Sus scrofa PRMT1, Protein arginine methyltransferase 1

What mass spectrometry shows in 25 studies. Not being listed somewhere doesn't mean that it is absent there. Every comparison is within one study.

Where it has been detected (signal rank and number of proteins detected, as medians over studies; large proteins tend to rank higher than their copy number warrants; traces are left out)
• pituitary gland | rank 460 of 6400 (1 study)
• pancreatic ductal organoids | rank 570 of 8300 (1 study)
• peripheral blood mononuclear cells | rank 360 of 2800 (1 study)
• anterior pituitary cells | rank 660 of 6400 (1 study)
• granulosa cells | rank 580 of 3700 (2 studies, 460 to 700)
• airway leukocytes | rank 510 of 2400 (1 study)
• longissimus dorsi muscle | rank 750 of 5100 (1 study)
• lung | rank 770 of 4200 (2 studies, 450 to 1100)
• endometrium | rank 860 of 5100 (1 study)
• jejunum (Sus scrofa domesticus with Porcine epidemic diarrhea virus) | rank 450 of 1300 (1 study)
• lung upper lobe | rank 770 of 2900 (1 study)
• lung lower lobe | rank 820 of 3200 (1 study)
• liver | rank 1100 of 5600 (1 study)
• breast | rank 700 of 2200 (1 study)
• jejunum | rank 590 of 1300 (1 study)
• ileum | rank 940 of 3300 (1 study)
• cecum | rank 990 of 3500 (1 study)
• artery | rank 780 of 2100 (1 study)
• proximal colon | rank 1000 of 3500 (1 study)
• pancreas | rank 1500 of 6500 (2 studies, 990 to 2000)
• IPEC-J2 cells | rank 870 of 2000 (1 study)
• lung | rank 1300 of 4600 (1 study)
• left atrium | rank 1400 of 5200 (1 study)
• kidney | rank 1100 of 3300 (1 study)
• duodenum | rank 1200 of 3500 (1 study)
• right atrium | rank 1600 of 5200 (1 study)
• IPEC-J2 cells (Sus scrofa with Salmonella enterica) | rank 1000 of 2100 (1 study)
• skeletal muscle | rank 1300 of 3000 (1 study)
• stomach pylorus | rank 1300 of 3000 (1 study)
• heart | rank 1200 of 2400 (1 study)
• cerebral cortex | rank 1700 of 4600 (1 study)
• distal colon | rank 1400 of 3200 (1 study)
• caudate nucleus | rank 1900 of 5100 (1 study)
• right ventricle | rank 2000 of 5000 (1 study)
• heart left ventricle | rank 1800 of 3500 (1 study)
• jejunum | rank 1800 of 3500 (1 study)
• stomach fundus | rank 1600 of 2400 (1 study)
• left ventricle | rank 2800 of 5000 (1 study)

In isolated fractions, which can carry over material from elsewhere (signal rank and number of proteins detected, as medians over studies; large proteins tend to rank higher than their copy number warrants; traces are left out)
• artery, decellularized extracellular matrix | rank 630 of 2400 (1 study)